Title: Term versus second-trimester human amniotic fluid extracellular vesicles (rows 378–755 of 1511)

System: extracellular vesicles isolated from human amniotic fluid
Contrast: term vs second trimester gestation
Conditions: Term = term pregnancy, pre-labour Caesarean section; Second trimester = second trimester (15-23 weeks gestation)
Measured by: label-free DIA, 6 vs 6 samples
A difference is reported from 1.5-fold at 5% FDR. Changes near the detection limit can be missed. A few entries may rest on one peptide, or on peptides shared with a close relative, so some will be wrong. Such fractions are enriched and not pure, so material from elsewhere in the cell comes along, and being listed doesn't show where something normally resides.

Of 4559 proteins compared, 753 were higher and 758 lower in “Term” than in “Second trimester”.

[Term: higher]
gene	name	fold_change
TNK1	Non-receptor tyrosine-protein kinase TNK1	5.2x
RRBP1	Ribosome-binding protein 1	5.1x
TCN1	Transcobalamin-1	5x
SLC15A2	Solute carrier family 15 member 2	5x
ARAP2	Arf-GAP with Rho-GAP domain, ANK repeat and PH domain-containing protein 2	5x
UBE2D3	Ubiquitin-conjugating enzyme E2 D3	5x
CD9	CD9 antigen	5x
B3GNT6	Acetylgalactosaminyl-O-glycosyl-glycoprotein beta-1,3-N-acetylglucosaminyltransferase	4.9x
STOML3	Stomatin-like protein 3	4.9x
SLC5A2	Sodium/glucose cotransporter 2	4.9x
STX19	Syntaxin-19	4.9x
C11orf52	Uncharacterized protein C11orf52	4.9x
IGHV1-69	Immunoglobulin heavy variable 1-69	4.8x
SPINT2	Kunitz-type protease inhibitor 2	4.8x
PIK3R2	Phosphatidylinositol 3-kinase regulatory subunit beta	4.8x
FAM20A	Pseudokinase FAM20A	4.7x
DDX3Y	ATP-dependent RNA helicase DDX3Y	4.7x
TAOK2	Serine/threonine-protein kinase TAO2	4.7x
ATP6V1B1	V-type proton ATPase subunit B, kidney isoform	4.7x
SARG	Specifically androgen-regulated gene protein	4.7x
TTYH1	Protein tweety homolog 1	4.6x
EPS8L2	Epidermal growth factor receptor kinase substrate 8-like protein 2	4.6x
MGP	Matrix Gla protein	4.6x
GPLD1	Phosphatidylinositol-glycan-specific phospholipase D	4.6x
DNAJB2	DnaJ homolog subfamily B member 2	4.6x
PFKP	ATP-dependent 6-phosphofructokinase, platelet type	4.6x
IFI30	Gamma-interferon-inducible lysosomal thiol reductase	4.6x
MYOF	Myoferlin	4.5x
TPBG	Trophoblast glycoprotein	4.5x
MGLL	Monoglyceride lipase	4.5x
CLDN10	Claudin-10	4.4x
SUSD2	Sushi domain-containing protein 2	4.4x
MLF2	Myeloid leukemia factor 2	4.4x
CRTAC1	Cartilage acidic protein 1	4.4x
DSG3	Desmoglein-3	4.4x
TACSTD2	Tumor-associated calcium signal transducer 2	4.4x
VPS4A	Vacuolar protein sorting-associated protein 4A	4.4x
GNA14	Guanine nucleotide-binding protein subunit alpha-14	4.4x
AQP4	Aquaporin-4	4.4x
ALDH3A1	Aldehyde dehydrogenase, dimeric NADP-preferring	4.4x
ACP7	Acid phosphatase type 7	4.3x
SDF4	45 kDa calcium-binding protein	4.3x
SLC2A10	Solute carrier family 2, facilitated glucose transporter member 10	4.3x
FAM174B	Membrane protein FAM174B	4.3x
NUCB1	Nucleobindin-1	4.3x
GRB7	Growth factor receptor-bound protein 7	4.2x
ATP13A4	Probable cation-transporting ATPase 13A4	4.2x
SLC36A2	Proton-coupled amino acid transporter 2	4.2x
PIK3CB	Phosphatidylinositol 4,5-bisphosphate 3-kinase catalytic subunit beta isoform	4.2x
MUC21	Mucin-21	4.2x
CRYAB	Alpha-crystallin B chain	4.2x
PSMB9	Proteasome subunit beta type-9	4.2x
ASAH1	Acid ceramidase	4.2x
GNAZ	Guanine nucleotide-binding protein G(z) subunit alpha	4.2x
SCARB2	Lysosome membrane protein 2	4.1x
LAPTM4A	Lysosomal-associated transmembrane protein 4A	4.1x
PKHD1L1	Fibrocystin-L	4.1x
PELI2	E3 ubiquitin-protein ligase pellino homolog 2	4.1x
EGF	Pro-epidermal growth factor	4.1x
TF	Serotransferrin	4.1x
CLN3	Battenin	4.1x
KIAA0319L	Dyslexia-associated protein KIAA0319-like protein	4.1x
CYSRT1	Cysteine-rich tail protein 1	4x
SCIN	Scinderin	4x
C4B	Complement C4-B	4x
VAV3	Guanine nucleotide exchange factor VAV3	4x
UPK3BL1/UPK3BL2	Uroplakin-3b-like protein 1	4x
VPS37B	Vacuolar protein sorting-associated protein 37B	4x
SLC44A2	Choline transporter-like protein 2	4x
RHCG	Ammonium transporter Rh type C	4x
SLC35F6	Solute carrier family 35 member F6	4x
ENTREP1	Endosomal transmembrane epsin interactor 1	4x
VSIG10L	V-set and immunoglobulin domain-containing protein 10-like	3.9x
RRAS	Ras-related protein R-Ras	3.9x
IGLC2/IGLC3	Immunoglobulin lambda constant 2	3.9x
TSPAN19	Tetraspanin-19	3.9x
HSPB1	Heat shock protein beta-1	3.9x
TSPAN3	Tetraspanin-3	3.9x
MUC5AC	Mucin-5AC	3.9x
CRK	Adapter molecule crk	3.9x
CC2D1A	Coiled-coil and C2 domain-containing protein 1A	3.8x
RAB27A	Ras-related protein Rab-27A	3.8x
KLK12	Kallikrein-12	3.8x
ENTPD3	Ectonucleoside triphosphate diphosphohydrolase 3	3.8x
PODXL2	Podocalyxin-like protein 2	3.8x
BHMT	Betaine--homocysteine S-methyltransferase 1	3.7x
C3	Complement C3	3.7x
NIPSNAP3A	Protein NipSnap homolog 3A	3.7x
FGL2	Fibroleukin	3.7x
ZFYVE19	Abscission/NoCut checkpoint regulator	3.7x
NHERF2	Na(+)/H(+) exchange regulatory cofactor NHE-RF2	3.7x
ITGA6	Integrin alpha-6	3.7x
CLUL1	Clusterin-like protein 1	3.7x
SDC4	Syndecan-4	3.7x
CRIP1	Cysteine-rich protein 1	3.7x
SLC5A8	Sodium-coupled monocarboxylate transporter 1	3.6x
DNAJC3	DnaJ homolog subfamily C member 3	3.6x
LCK	Tyrosine-protein kinase Lck	3.6x
BPIFB6	BPI fold-containing family B member 6	3.6x
IGLV3-1	Immunoglobulin lambda variable 3-1	3.6x
GPC4	Glypican-4	3.6x
TMEM179B	Transmembrane protein 179B	3.6x
APOD	Apolipoprotein D	3.6x
BBS4	BBSome complex member BBS4	3.6x
CFHR1	Complement factor H-related protein 1	3.6x
TGFB2	Transforming growth factor beta-2 proprotein	3.6x
VWA2	von Willebrand factor A domain-containing protein 2	3.6x
H4C1	Histone H4	3.6x
TMEM125	Transmembrane protein 125	3.6x
HSH2D	Hematopoietic SH2 domain-containing protein	3.5x
CNTNAP4	Contactin-associated protein-like 4	3.5x
CAPN6	Calpain-6	3.5x
HSPB6	Heat shock protein beta-6	3.5x
EFCAB14	EF-hand calcium-binding domain-containing protein 14	3.5x
SIL1	Nucleotide exchange factor SIL1	3.5x
VEGFA	Vascular endothelial growth factor A, long form	3.5x
GPRC5B	G-protein coupled receptor family C group 5 member B	3.5x
IGKJ1	Immunoglobulin kappa joining 1	3.5x
SGSH	N-sulphoglucosamine sulphohydrolase	3.5x
SH3KBP1	SH3 domain-containing kinase-binding protein 1	3.5x
PLCB4	1-phosphatidylinositol 4,5-bisphosphate phosphodiesterase beta-4	3.5x
CPD	Carboxypeptidase D	3.5x
BROX	BRO1 domain-containing protein BROX	3.5x
TMC4	Voltage-gated chloride channel TMC4	3.5x
UGT8	2-hydroxyacylsphingosine 1-beta-galactosyltransferase	3.4x
A2M	Alpha-2-macroglobulin	3.4x
CYB561	Transmembrane ascorbate-dependent reductase CYB561	3.4x
NPC2	NPC intracellular cholesterol transporter 2	3.4x
LRRC26	Leucine-rich repeat-containing protein 26	3.4x
CAVIN1	Caveolae-associated protein 1	3.4x
ATP12A	Potassium-transporting ATPase alpha chain 2	3.4x
CD59	CD59 glycoprotein	3.4x
DNAJB6	DnaJ homolog subfamily B member 6	3.4x
UBB/UBC	Polyubiquitin-B	3.4x
TLR2	Toll-like receptor 2	3.4x
PLCH1	1-phosphatidylinositol 4,5-bisphosphate phosphodiesterase eta-1	3.4x
GRB2	Growth factor receptor-bound protein 2	3.4x
CD2AP	CD2-associated protein	3.4x
PIP5K1C	Phosphatidylinositol 4-phosphate 5-kinase type-1 gamma	3.4x
CHMP5	Charged multivesicular body protein 5	3.4x
UPK1B	Uroplakin-1b	3.4x
PSAP	Prosaposin	3.3x
FOLR1	Folate receptor alpha	3.3x
EPN2	Epsin-2	3.3x
HLA-DPB1	HLA class II histocompatibility antigen, DP beta 1 chain	3.3x
EPS8L1	Epidermal growth factor receptor kinase substrate 8-like protein 1	3.3x
ITGB4	Integrin beta-4	3.3x
LRRFIP1	Leucine-rich repeat flightless-interacting protein 1	3.3x
C1QTNF3	Complement C1q tumor necrosis factor-related protein 3	3.3x
VPS9D1	VPS9 domain-containing protein 1	3.3x
APOC3	Apolipoprotein C-III	3.3x
CAPS	Calcyphosin	3.3x
UEVLD	Ubiquitin-conjugating enzyme E2 variant 3	3.3x
PIK3R1	Phosphatidylinositol 3-kinase regulatory subunit alpha	3.2x
LMBRD1	Lysosomal cobalamin transport escort protein LMBD1	3.2x
BCAS1	Breast carcinoma-amplified sequence 1	3.2x
PLAU	Urokinase-type plasminogen activator	3.2x
LYN	Tyrosine-protein kinase Lyn	3.2x
GALNT10	Polypeptide N-acetylgalactosaminyltransferase 10	3.2x
RASSF5	Ras association domain-containing protein 5	3.2x
HPCAL1	Hippocalcin-like protein 1	3.2x
SDC2	Syndecan-2	3.2x
TMC5	Transmembrane channel-like protein 5	3.2x
TEC	Tyrosine-protein kinase Tec	3.2x
MUC4	Mucin-4	3.2x
GSN	Gelsolin	3.1x
HRG	Histidine-rich glycoprotein	3.1x
VSIG2	V-set and immunoglobulin domain-containing protein 2	3.1x
CHMP1B	Charged multivesicular body protein 1b	3.1x
UGP2	UTP--glucose-1-phosphate uridylyltransferase	3.1x
CR1	Complement receptor type 1	3.1x
CHMP2A	Charged multivesicular body protein 2a	3.1x
NUMB	Protein numb homolog	3.1x
PROM1	Prominin-1	3.1x
VPS4B	Vacuolar protein sorting-associated protein 4B	3.1x
PIN1	Peptidyl-prolyl cis-trans isomerase NIMA-interacting 1	3.1x
C4A	Complement C4-A	3.1x
H1-2	Histone H1.2	3.1x
SET	Protein SET	3.1x
FLNB	Filamin-B	3.1x
SPTA1	Spectrin alpha chain, erythrocytic 1	3.1x
CTSS	Cathepsin S	3.1x
CIB1	Calcium and integrin-binding protein 1	3x
MSLN	Mesothelin	3x
IGHA1	Immunoglobulin heavy constant alpha 1	3x
NDUFA4	Cytochrome c oxidase subunit NDUFA4	3x
TAGLN	Transgelin	3x
GNA15	Guanine nucleotide-binding protein subunit alpha-15	3x
PELI1	E3 ubiquitin-protein ligase pellino homolog 1	3x
TNK2	Activated CDC42 kinase 1	3x

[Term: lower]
gene_name	protein	fold_change
PLCB3	1-phosphatidylinositol 4,5-bisphosphate phosphodiesterase beta-3	5.2x
OARD1	ADP-ribose glycohydrolase OARD1	5.1x
EMILIN2	EMILIN-2	5.1x
ADAMTS5	A disintegrin and metalloproteinase with thrombospondin motifs 5	5.1x
FBLN2	Fibulin-2	5.1x
FRMPD1	FERM and PDZ domain-containing protein 1	5x
ABCC4	ATP-binding cassette sub-family C member 4	5x
SIRPA	Tyrosine-protein phosphatase non-receptor type substrate 1	4.9x
IL6ST	Interleukin-6 receptor subunit beta	4.8x
EMID1	EMI domain-containing protein 1	4.8x
MELTF	Melanotransferrin	4.7x
AK3	GTP:AMP phosphotransferase AK3, mitochondrial	4.7x
GDA	Guanine deaminase	4.6x
NT5DC1	5'-nucleotidase domain-containing protein 1	4.6x
CPS1	Carbamoyl-phosphate synthase [ammonia], mitochondrial	4.6x
PAAF1	Proteasomal ATPase-associated factor 1	4.6x
SLC39A14	Metal cation symporter ZIP14	4.6x
COL1A1	Collagen alpha-1(I) chain	4.5x
COL5A2	Collagen alpha-2(V) chain	4.5x
CRYL1	Lambda-crystallin homolog	4.5x
MYO1A	Unconventional myosin-Ia	4.5x
CNRIP1	CB1 cannabinoid receptor-interacting protein 1	4.5x
COL6A1	Collagen alpha-1(VI) chain	4.4x
RNF128	E3 ubiquitin-protein ligase RNF128	4.4x
POLR2H	DNA-directed RNA polymerases I, II, and III subunit RPABC3	4.4x
CMBL	Carboxymethylenebutenolidase homolog	4.3x
DECR1	2,4-dienoyl-CoA reductase [(3E)-enoyl-CoA-producing], mitochondrial	4.3x
SNRPF	Small nuclear ribonucleoprotein F	4.3x
TRAF3IP1	TRAF3-interacting protein 1	4.3x
CHPF	Chondroitin sulfate synthase 2	4.3x
ADH1A	Alcohol dehydrogenase 1A	4.3x
EDNRA	Endothelin-1 receptor	4.3x
ENPP1	Ectonucleotide pyrophosphatase/phosphodiesterase family member 1	4.3x
ASS1	Argininosuccinate synthase	4.3x
FUCA2	Plasma alpha-L-fucosidase	4.3x
XDH	Xanthine dehydrogenase/oxidase	4.2x
RBP1	Retinol-binding protein 1	4.2x
FTL	Ferritin light chain	4.2x
JAML	Junctional adhesion molecule-like	4.2x
ALDOB	Fructose-bisphosphate aldolase B	4.2x
P4HA2	Prolyl 4-hydroxylase subunit alpha-2	4.2x
FBLN1	Fibulin-1	4.1x
GPD1	Glycerol-3-phosphate dehydrogenase [NAD(+)], cytoplasmic	4.1x
UGT1A7	UDP-glucuronosyltransferase 1A7	4.1x
PCOLCE	Procollagen C-endopeptidase enhancer 1	4.1x
LRP6	Low-density lipoprotein receptor-related protein 6	4.1x
PFKFB2	6-phosphofructo-2-kinase/fructose-2,6-bisphosphatase 2	4.1x
ULBP3	UL16-binding protein 3	4.1x
FBXO17	F-box only protein 17	4x
HSD17B10	3-hydroxyacyl-CoA dehydrogenase type-2	4x
GNA12	Guanine nucleotide-binding protein subunit alpha-12	4x
MICAL1	[F-actin]-monooxygenase MICAL1	4x
POSTN	Periostin	4x
ACADVL	Very long-chain specific acyl-CoA dehydrogenase, mitochondrial	4x
MYDGF	Myeloid-derived growth factor	3.9x
ZNF695	Zinc finger protein 695	3.9x
FERMT3	Fermitin family homolog 3	3.9x
CEACAM1	Cell adhesion molecule CEACAM1	3.9x
THBS3	Thrombospondin-3	3.9x
MMP19	Matrix metalloproteinase-19	3.9x
PVR	Poliovirus receptor	3.9x
AMMECR1	Nuclear protein AMMECR1	3.9x
ALDH1L1	Cytosolic 10-formyltetrahydrofolate dehydrogenase	3.8x
GCHFR	GTP cyclohydrolase 1 feedback regulatory protein	3.8x
GASK1B	Golgi-associated kinase 1B	3.8x
GP2	Pancreatic secretory granule membrane major glycoprotein GP2	3.8x
AMBP	Protein AMBP	3.7x
COL14A1	Collagen alpha-1(XIV) chain	3.7x
SLC5A9	Sodium/glucose cotransporter 4	3.7x
HADHA	Trifunctional enzyme subunit alpha, mitochondrial	3.7x
BMP1	Bone morphogenetic protein 1	3.7x
BARGIN	Bargin	3.7x
CNK3/IPCEF1/CNKSR3	CNK3/IPCEF1 fusion protein	3.7x
ADAMTSL4	ADAMTS-like protein 4	3.7x
DPEP1	Dipeptidase 1	3.7x
OLFML2B	Olfactomedin-like protein 2B	3.7x
SPON1	Spondin-1	3.6x
MISP	Mitotic interactor and substrate of PLK1	3.6x
NID1	Nidogen-1	3.6x
C2CD5	C2 domain-containing protein 5	3.6x
ENOSF1	Mitochondrial enolase superfamily member 1	3.6x
NDST2	Bifunctional heparan sulfate N-deacetylase/N-sulfotransferase 2	3.6x
NCSTN	Nicastrin	3.6x
SEC23A	Protein transport protein Sec23A	3.6x
UROD	Uroporphyrinogen decarboxylase	3.6x
CPXM2	Inactive carboxypeptidase-like protein X2	3.6x
MGAM2	Probable maltase-glucoamylase 2	3.6x
VSIG4	V-set and immunoglobulin domain-containing protein 4	3.6x
ADGRD1	Adhesion G-protein coupled receptor D1	3.5x
SERPINB9	Serpin B9	3.5x
APEX1	DNA repair nuclease/redox regulator APEX1	3.5x
TMEM9	Proton-transporting V-type ATPase complex assembly regulator TMEM9	3.5x
GSTO1	Glutathione S-transferase omega-1	3.5x
EML4	Echinoderm microtubule-associated protein-like 4	3.5x
PTK7	Inactive tyrosine-protein kinase 7	3.5x
SHPK	Sedoheptulokinase	3.5x
CD200	OX-2 membrane glycoprotein	3.5x
THSD4	Thrombospondin type-1 domain-containing protein 4	3.4x
TST	Thiosulfate sulfurtransferase	3.4x
PRKAR1A	cAMP-dependent protein kinase type I-alpha regulatory subunit	3.4x
WNT5A	Protein Wnt-5a	3.4x
CD276	CD276 antigen	3.4x
LEP	Leptin	3.4x
MTAP	S-methyl-5'-thioadenosine phosphorylase	3.4x
MMP12	Macrophage metalloelastase	3.4x
LAMA5	Laminin subunit alpha-5	3.4x
ANTXR1	Anthrax toxin receptor 1	3.3x
HAS3	Hyaluronan synthase 3	3.3x
FARP1	FERM, ARHGEF and pleckstrin domain-containing protein 1	3.3x
EHD1	EH domain-containing protein 1	3.3x
EXT2	Exostosin-2	3.3x
VASN	Vasorin	3.3x
EPS8L3	Epidermal growth factor receptor kinase substrate 8-like protein 3	3.3x
BPNT1	3'(2'),5'-bisphosphate nucleotidase 1	3.2x
FBN2	Fibrillin-2	3.2x
AMN	Protein amnionless	3.2x
MAOB	Amine oxidase [flavin-containing] B	3.2x
ILF3	Interleukin enhancer-binding factor 3	3.2x
CSF1R	Macrophage colony-stimulating factor 1 receptor	3.2x
RPL21	Large ribosomal subunit protein eL21	3.2x
BPGM	Bisphosphoglycerate mutase	3.2x
FLRT3	Leucine-rich repeat transmembrane protein FLRT3	3.2x
RPS4Y1	Small ribosomal subunit protein eS4, Y isoform 1	3.2x
CRYZ	Quinone oxidoreductase	3.2x
PWP1	Periodic tryptophan protein 1 homolog	3.1x
PHGDH	D-3-phosphoglycerate dehydrogenase	3.1x
SLC26A2	Sulfate transporter	3.1x
BDH2	Dehydrogenase/reductase SDR family member 6	3.1x
HPN	Serine protease hepsin	3.1x
PSME2	Proteasome activator complex subunit 2	3.1x
MACC1	Metastasis-associated in colon cancer protein 1	3.1x
GLB1L	Beta-galactosidase-1-like protein	3.1x
TRA2B	Transformer-2 protein homolog beta	3.1x
ITIH5	Inter-alpha-trypsin inhibitor heavy chain H5	3.1x
ITLN1	Intelectin-1	3.1x
FTH1	Ferritin heavy chain	3x
ECM2	Extracellular matrix protein 2	3x
SPON2	Spondin-2	3x
OGN	Mimecan	3x
SLC2A2	Solute carrier family 2, facilitated glucose transporter member 2	3x
RPL36AL	Ribosomal protein eL42-like	3x
PAG1	Phosphoprotein associated with glycosphingolipid-enriched microdomains 1	3x
STARD10	START domain-containing protein 10	3x
RPS6KA3	Ribosomal protein S6 kinase alpha-3	3x
ACOT1	Acyl-coenzyme A thioesterase 1	3x
AARSD1	Alanyl-tRNA editing protein Aarsd1	3x
ITGB5	Integrin beta-5	3x
ABCB4	Phosphatidylcholine translocator ABCB4	2.9x
ENOPH1	Enolase-phosphatase E1	2.9x
RPL8	Large ribosomal subunit protein uL2	2.9x
APH1B	Gamma-secretase subunit APH-1B	2.9x
ARMT1	Damage-control phosphatase ARMT1	2.9x
RPS6KA1	Ribosomal protein S6 kinase alpha-1	2.9x
TM9SF3	Transmembrane 9 superfamily member 3	2.9x
REN	Renin	2.9x
ST6GALNAC1	Alpha-N-acetylgalactosaminide alpha-2,6-sialyltransferase 1	2.9x
SULT1A1	Sulfotransferase 1A1	2.9x
PNP	Purine nucleoside phosphorylase	2.9x
PRXL2B	Prostamide/prostaglandin F synthase	2.9x
PSEN1	Presenilin-1	2.9x
TTYH2	Protein tweety homolog 2	2.9x
HEPH	Hephaestin	2.9x
NUDT21	Cleavage and polyadenylation specificity factor subunit 5	2.9x
ILF2	Interleukin enhancer-binding factor 2	2.9x
ITGA5	Integrin alpha-5	2.9x
ENPP3	Ectonucleotide pyrophosphatase/phosphodiesterase family member 3	2.9x
TGFBR3	Transforming growth factor beta receptor type 3	2.8x
SLC19A3	Thiamine transporter 2	2.8x
IGSF3	Immunoglobulin superfamily member 3	2.8x
ARHGEF18	Rho guanine nucleotide exchange factor 18	2.8x
MGAT3	Beta-1,4-mannosyl-glycoprotein 4-beta-N-acetylglucosaminyltransferase	2.8x
FERMT2	Fermitin family homolog 2	2.8x
SLC7A2	Cationic amino acid transporter 2	2.8x
ETHE1	Persulfide dioxygenase ETHE1, mitochondrial	2.8x
SPG21	Maspardin	2.8x
PEPD	Xaa-Pro dipeptidase	2.8x
ACAA2	3-ketoacyl-CoA thiolase, mitochondrial	2.8x
LTBP1	Latent-transforming growth factor beta-binding protein 1	2.8x
ZFR	Zinc finger RNA-binding protein	2.8x
AKR1A1	Aldo-keto reductase family 1 member A1	2.8x
AMIGO2	Amphoterin-induced protein 2	2.8x
CHST14	Carbohydrate sulfotransferase 14	2.8x
DNPH1	5-hydroxymethyl-dUMP N-hydrolase	2.8x
RBKS	Ribokinase	2.7x
BAX	Apoptosis regulator BAX	2.7x
LRP1	Prolow-density lipoprotein receptor-related protein 1	2.7x
RPL18A	Large ribosomal subunit protein eL20	2.7x
OTUB1	Ubiquitin thioesterase OTUB1	2.7x